# Arabidopsis thaliana At2g43610 (Endochitinase At2g43610)

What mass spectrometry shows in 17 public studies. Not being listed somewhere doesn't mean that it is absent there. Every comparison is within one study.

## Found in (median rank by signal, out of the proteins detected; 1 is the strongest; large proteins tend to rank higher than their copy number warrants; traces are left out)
* root: no. 940 of 4800 (7 studies, 470 to 2000)
* seedling (Arabidopsis thaliana with Actinacidiphila bryophytorum): no. 1100 of 2400 (1 study)
* seedling (Arabidopsis thaliana with Actinacidiphila cocklensis): no. 1100 of 2400 (1 study)
* seedling: no. 1600 of 4300 (6 studies, 570 to 3200)
* whole plant: no. 2000 of 4800 (2 studies, 940 to 3000)

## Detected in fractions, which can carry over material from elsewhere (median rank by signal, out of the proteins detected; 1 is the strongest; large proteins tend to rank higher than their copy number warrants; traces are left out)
* root, plasma membrane: no. 480 of 4800 (1 study)

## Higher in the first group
* roots of 11-day-old Arabidopsis thaliana seedlings; 10 mM KNO3 vs 1 mM KNO3, in Col-0 wild type: 1.9x (n=4)
* roots of 11-day-old Arabidopsis thaliana seedlings; 10 mM KNO3 vs 1 mM KNO3, in anac mutant: 1.8x (n=3)
* rosettes of Arabidopsis thaliana Col-0 plants grown in 12 h light/12 h dark; 90 min twilight vs 0 min twilight in wild type: 3.8x (n=4)
* 6-day-old Arabidopsis thaliana Col-0 seedlings; lincomycin vs untreated, in Col-0: 2.5x (n=3)
* 6-day-old Arabidopsis thaliana gun1-102 mutant seedlings; lincomycin vs untreated, in gun1-102 mutant: 2.9x (n=3)

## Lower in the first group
* whole Arabidopsis thaliana plants; var1-1 mutant vs wild type, under cold stress at 12 °C: 4x (n=3)
* Arabidopsis thaliana Col-0 plants; nitrogen starvation vs control with nitrogen: 5x (n=4)
* Arabidopsis thaliana plants; nitrogen starvation vs control with nitrogen, in atg5 knockout: 6.9x (n=4)
* Arabidopsis thaliana plants; nitrogen starvation vs control with nitrogen, in atg7 knockout: 10x (n=4)
* Arabidopsis thaliana plants; nitrogen starvation vs control with nitrogen, in atg8 nine-gene mutant: 12x (n=4)